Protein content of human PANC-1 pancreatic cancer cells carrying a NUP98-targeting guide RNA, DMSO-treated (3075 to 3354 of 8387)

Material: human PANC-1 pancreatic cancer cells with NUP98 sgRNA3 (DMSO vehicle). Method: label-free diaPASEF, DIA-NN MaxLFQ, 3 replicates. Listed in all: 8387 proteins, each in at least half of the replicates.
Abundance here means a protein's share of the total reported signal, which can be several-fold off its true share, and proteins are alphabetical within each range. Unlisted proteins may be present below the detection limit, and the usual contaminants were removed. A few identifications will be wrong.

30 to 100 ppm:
AAMP Angio-associated migratory cell protein
AAR2 Protein AAR2 homolog
AARS2 Alanine--tRNA ligase, mitochondrial
ABCC4 ATP-binding cassette sub-family C member 4
ABHD12 Lysophosphatidylserine lipase ABHD12
ABRAXAS2 BRISC complex subunit Abraxas 2
ACAP2 Arf-GAP with coiled-coil, ANK repeat and PH domain-containing protein 2
ACTN2 Alpha-actinin-2
ACY1 Aminoacylase-1
AFF4 AF4/FMR2 family member 4
AGO2 Protein argonaute-2
AIDA Axin interactor, dorsalization-associated protein
AKAP13 A-kinase anchor protein 13
ANKFY1 Rabankyrin-5
ANTXR1 Anthrax toxin receptor 1
ARID1A AT-rich interactive domain-containing protein 1A
ASH2L Set1/Ash2 histone methyltransferase complex subunit ASH2
AUP1 Lipid droplet-regulating VLDL assembly factor AUP1
AURKA Aurora kinase A
BACC1 BPTF-associated chromatin complex component 1
BCAR1 Breast cancer anti-estrogen resistance protein 1
BCL2L1 Bcl-2-like protein 1
BRCC3 Lys-63-specific deubiquitinase BRCC36
BRD4 Bromodomain-containing protein 4
BRK1 Protein BRICK1
BUD13 BUD13 homolog
C11orf98 Uncharacterized protein C11orf98
C17orf75 Protein Njmu-R1
CASK Peripheral plasma membrane protein CASK
CBFB Core-binding factor subunit beta
CCDC97 Coiled-coil domain-containing protein 97
CCZ1B Vacuolar fusion protein CCZ1 homolog B
CD151 CD151 antigen
CD320 CD320 antigen
CDC23 Cell division cycle protein 23 homolog
CDC42BPB Serine/threonine-protein kinase MRCK beta
CDIN1 CDAN1-interacting nuclease 1
CENPX Centromere protein X
CETN2 Centrin-2
CFAP36 Cilia- and flagella-associated protein 36
CGAS Cyclic GMP-AMP synthase
CKS2 Cyclin-dependent kinases regulatory subunit 2
CLMN Calmin
CMTR1 Cap-specific mRNA (nucleoside-2'-O-)-methyltransferase 1
CNOT3 CCR4-NOT transcription complex subunit 3
COG5 Conserved oligomeric Golgi complex subunit 5
CORO1A Coronin-1A
CPSF4 Cleavage and polyadenylation specificity factor subunit 4
CTSC Dipeptidyl peptidase 1
CYB5A Cytochrome b5
CYB5R1 NADH-cytochrome b5 reductase 1
DCTN3 Dynactin subunit 3
DCXR L-xylulose reductase
DDX52 Probable ATP-dependent RNA helicase DDX52
DIP2B Disco-interacting protein 2 homolog B
DOCK1 Dedicator of cytokinesis protein 1
DPF2 Zinc finger protein ubi-d4
DUSP3 Dual specificity protein phosphatase 3
DYNLT3 Dynein light chain Tctex-type 3
ECI2 Enoyl-CoA delta isomerase 2
EEA1 Early endosome antigen 1
EHBP1 EH domain-binding protein 1
ELP2 Elongator complex protein 2
EML2 Echinoderm microtubule-associated protein-like 2
ENO3 Beta-enolase
EPG5 Ectopic P granules protein 5 homolog
EPN2 Epsin-2
EPS15L1 Epidermal growth factor receptor substrate 15-like 1
EPS8 Epidermal growth factor receptor kinase substrate 8
ERBIN Erbin
ERCC6 DNA excision repair protein ERCC-6
ETHE1 Persulfide dioxygenase ETHE1, mitochondrial
EXOC4 Exocyst complex component 4
EXOSC4 Exosome complex component RRP41
FAM114A2 Protein FAM114A2
FAR1 Fatty acyl-CoA reductase 1
FASTKD2 FAST kinase domain-containing protein 2, mitochondrial
FBXL18 F-box/LRR-repeat protein 18
FN3KRP Ketosamine-3-kinase
FNBP4 Formin-binding protein 4
FRMD8 FERM domain-containing protein 8
GABARAPL2 Gamma-aminobutyric acid receptor-associated protein-like 2
GALNT1 Polypeptide N-acetylgalactosaminyltransferase 1
GFM2 Ribosome-releasing factor 2, mitochondrial
GGA2 ADP-ribosylation factor-binding protein GGA2
GGPS1 Geranylgeranyl pyrophosphate synthase
GIT2 ARF GTPase-activating protein GIT2
GLTP Glycolipid transfer protein
GMPR2 GMP reductase 2
GNA13 Guanine nucleotide-binding protein subunit alpha-13
GOLGA2 Golgin subfamily A member 2
GOLGA4 Golgin subfamily A member 4
GOLT1B Vesicle transport protein GOT1B
GPHN Gephyrin
GRK2 Beta-adrenergic receptor kinase 1
GSTM2 Glutathione S-transferase Mu 2
GTF2H4 General transcription factor IIH subunit 4
GTF3C3 General transcription factor 3C polypeptide 3
HAX1 HCLS1-associated protein X-1
HEMK2 Methyltransferase HEMK2
HMGCL Hydroxymethylglutaryl-CoA lyase, mitochondrial
HMMR Hyaluronan mediated motility receptor
HPF1 Histone PARylation factor 1
HPS5 BLOC-2 complex member HPS5
HPS6 BLOC-2 complex member HPS6
HS1BP3 HCLS1-binding protein 3
HSF1 Heat shock factor protein 1
HYI Putative hydroxypyruvate isomerase
IREB2 Iron-responsive element-binding protein 2
IRGQ Immunity-related GTPase family Q protein
ISG20L2 Interferon-stimulated 20 kDa exonuclease-like 2
IST1 IST1 homolog
ISY1 Pre-mRNA-splicing factor ISY1 homolog
ITPRID2 Protein ITPRID2
ITPRIP Inositol 1,4,5-trisphosphate receptor-interacting protein
ITSN2 Intersectin-2
KIAA1549L UPF0606 protein KIAA1549L
KIAA2013 Uncharacterized protein KIAA2013
KIF2A Kinesin-like protein KIF2A
KIF3B Kinesin-like protein KIF3B
KIFC1 Kinesin-like protein KIFC1
KNSTRN Small kinetochore-associated protein
L2HGDH L-2-hydroxyglutarate dehydrogenase, mitochondrial
LAMTOR4 Ragulator complex protein LAMTOR4
LCLAT1 Lysocardiolipin acyltransferase 1
LEMD3 Inner nuclear membrane protein Man1
LHPP Phospholysine phosphohistidine inorganic pyrophosphate phosphatase
LIG1 DNA ligase 1
LRRC57 Leucine-rich repeat-containing protein 57
MAPK9 Mitogen-activated protein kinase 9
MARCHF5 E3 ubiquitin-protein ligase MARCHF5
MBNL2 Muscleblind-like protein 2
MBP Myelin basic protein
MCMBP Mini-chromosome maintenance complex-binding protein
MECR Enoyl-[acyl-carrier-protein] reductase, mitochondrial
MED4 Mediator of RNA polymerase II transcription subunit 4
MEPCE 7SK snRNA methylphosphate capping enzyme
MET Hepatocyte growth factor receptor
METTL2B tRNA N(3)-cytidine methyltransferase METTL2B
MFAP1 Microfibrillar-associated protein 1
MFN2 Mitofusin-2
MGST3 Glutathione S-transferase 3, mitochondrial
MICOS13 MICOS complex subunit MIC13
MLH1 DNA mismatch repair protein Mlh1
MLST8 Target of rapamycin complex subunit LST8
MMUT Methylmalonyl-CoA mutase, mitochondrial
MPG DNA-3-methyladenine glycosylase
MPHOSPH8 M-phase phosphoprotein 8
MRPL18 Large ribosomal subunit protein uL18m
MRPL33 Large ribosomal subunit protein bL33m
MRPL34 Large ribosomal subunit protein bL34m
MRPL45 Large ribosomal subunit protein mL45
MRPS10 Small ribosomal subunit protein uS10m
MRPS21 Small ribosomal subunit protein bS21m
MRPS5 Small ribosomal subunit protein uS5m
MTOR Serine/threonine-protein kinase mTOR
MYL2 Myosin regulatory light chain 2, ventricular/cardiac muscle isoform
MYO10 Unconventional myosin-X
MYO1E Unconventional myosin-Ie
MYO9B Unconventional myosin-IXb
MZT2B Mitotic-spindle organizing protein 2B
NAA40 N-alpha-acetyltransferase 40
NCBP2 Nuclear cap-binding protein subunit 2
NCBP3 Nuclear cap-binding protein subunit 3
NECTIN2 Nectin-2
NME7 Nucleoside diphosphate kinase homolog 7
NT5C3A Cytosolic 5'-nucleotidase 3A
NT5DC3 5'-nucleotidase domain-containing protein 3
NUBP2 Cytosolic Fe-S cluster assembly factor NUBP2
NUDT9 ADP-ribose pyrophosphatase, mitochondrial
OCRL Inositol polyphosphate 5-phosphatase OCRL
OGFOD2 2-oxoglutarate and iron-dependent oxygenase domain-containing protein 2
OGFR Opioid growth factor receptor
OS9 Protein OS-9
OSBPL1A Oxysterol-binding protein-related protein 1
OSTF1 Osteoclast-stimulating factor 1
OSTM1 Osteopetrosis-associated transmembrane protein 1
OXNAD1 Oxidoreductase NAD-binding domain-containing protein 1
P3H4 Endoplasmic reticulum protein SC65
PAIP2 Polyadenylate-binding protein-interacting protein 2
PDE6D Retinal rod rhodopsin-sensitive cGMP 3',5'-cyclic phosphodiesterase subunit delta
PEX11B Peroxisomal membrane protein 11B
PIGO GPI ethanolamine phosphate transferase 3, catalytic subunit
PIK3R1 Phosphatidylinositol 3-kinase regulatory subunit alpha
POP1 Ribonucleases P/MRP protein subunit POP1
PPIP5K2 Inositol hexakisphosphate and diphosphoinositol-pentakisphosphate kinase 2
PPM1B Protein phosphatase 1B
PPP2R5E Serine/threonine-protein phosphatase 2A 56 kDa regulatory subunit epsilon isoform
PPP4R3A Serine/threonine-protein phosphatase 4 regulatory subunit 3A
PPP4R3B Serine/threonine-protein phosphatase 4 regulatory subunit 3B
PRC1 Protein regulator of cytokinesis 1
PSMG4 Proteasome assembly chaperone 4
PTGR3 Prostaglandin reductase 3
PUM1 Pumilio homolog 1
PXK PX domain-containing protein kinase-like protein
PYCR3 Pyrroline-5-carboxylate reductase 3
RAB12 Ras-related protein Rab-12
RABGAP1 Rab GTPase-activating protein 1
RALB Ras-related protein Ral-B
RBBP9 Serine hydrolase RBBP9
RBM10 RNA-binding protein 10
RBM45 RNA-binding protein 45
RHOT1 Mitochondrial Rho GTPase 1
RIGI Antiviral innate immune response receptor RIG-I
RING1 E3 ubiquitin-protein ligase RING1
RNASEH2A Ribonuclease H2 subunit A
RNF114 E3 ubiquitin-protein ligase RNF114
RNF2 E3 ubiquitin-protein ligase RING2
RNF20 E3 ubiquitin-protein ligase BRE1A
RNF7 RING-box protein 2
RPP25L Ribonuclease P protein subunit p25-like protein
RRAGA Ras-related GTP-binding protein A
RRP7A Ribosomal RNA-processing protein 7 homolog A
SAAL1 Protein SAAL1
SCARB2 Lysosome membrane protein 2
SCO1 Protein SCO1 homolog, mitochondrial
SCRIB Protein scribble homolog
SDK1 Protein sidekick-1
SENP3 Sentrin-specific protease 3
SGF29 SAGA-associated factor 29
SH3BP4 SH3 domain-binding protein 4
SH3GLB2 Endophilin-B2
SHMT1 Serine hydroxymethyltransferase, cytosolic
SLC17A5 Sialin
SLC30A1 Proton-coupled zinc antiporter SLC30A1
SLX9 Ribosome biogenesis protein SLX9 homolog
SMAP Small acidic protein
SMARCC1 SWI/SNF complex subunit SMARCC1
SMARCD2 SWI/SNF-related matrix-associated actin-dependent regulator of chromatin subfamily D member 2
SNAP29 Synaptosomal-associated protein 29
SPNS1 Protein spinster homolog 1
SPTLC2 Serine palmitoyltransferase 2
SRGAP2 SLIT-ROBO Rho GTPase-activating protein 2
STK24 Serine/threonine-protein kinase 24
SUGP2 SURP and G-patch domain-containing protein 2
SZRD1 SUZ RNA-binding domain-containing
TAP2 Antigen peptide transporter 2
TBC1D24 TBC1 domain family member 24
TBC1D8 TBC1 domain family member 8
TBPL1 TATA box-binding protein-like 1
THUMPD3 tRNA (guanine(6)-N(2))-methyltransferase THUMP3
TIMM22 Mitochondrial import inner membrane translocase subunit Tim22
TMA16 Translation machinery-associated protein 16
TMEM33 Transmembrane protein 33
TRAPPC5 Trafficking protein particle complex subunit 5
TRIM26 Tripartite motif-containing protein 26
TRIP11 Thyroid receptor-interacting protein 11
TSPAN15 Tetraspanin-15
TSPYL1 Testis-specific Y-encoded-like protein 1
TSPYL5 Testis-specific Y-encoded-like protein 5
TTC4 Tetratricopeptide repeat protein 4
TTC9C Tetratricopeptide repeat protein 9C
TUBB1 Tubulin beta-1 chain
TXNRD2 Thioredoxin reductase 2, mitochondrial
TYSND1 Peroxisomal leader peptide-processing protease
UBE2B Ubiquitin-conjugating enzyme E2 B
UBE2D1 Ubiquitin-conjugating enzyme E2 D1
UBE2G2 Ubiquitin-conjugating enzyme E2 G2
UBQLN2 Ubiquilin-2
UBR2 E3 ubiquitin-protein ligase UBR2
USP4 Ubiquitin carboxyl-terminal hydrolase 4
UXS1 UDP-glucuronic acid decarboxylase 1
VPS41 Vacuolar protein sorting-associated protein 41 homolog
VPS4A Vacuolar protein sorting-associated protein 4A
VPS50 Syndetin
VPS51 Vacuolar protein sorting-associated protein 51 homolog
VPS53 Vacuolar protein sorting-associated protein 53 homolog
WDR4 tRNA (guanine-N(7)-)-methyltransferase non-catalytic subunit WDR4
WDR45B WD repeat domain phosphoinositide-interacting protein 3
WDR46 WD repeat-containing protein 46
WFS1 Wolframin
WRAP53 Telomerase Cajal body protein 1
WRNIP1 ATPase WRNIP1
YEATS4 YEATS domain-containing protein 4
YIPF3 Protein YIPF3
YIPF4 Protein YIPF4
ZC3HAV1L Zinc finger CCCH-type antiviral protein 1-like
ZCRB1 Zinc finger CCHC-type and RNA-binding motif-containing protein 1
ZMAT2 Zinc finger matrin-type protein 2
ZNF638 Zinc finger protein 638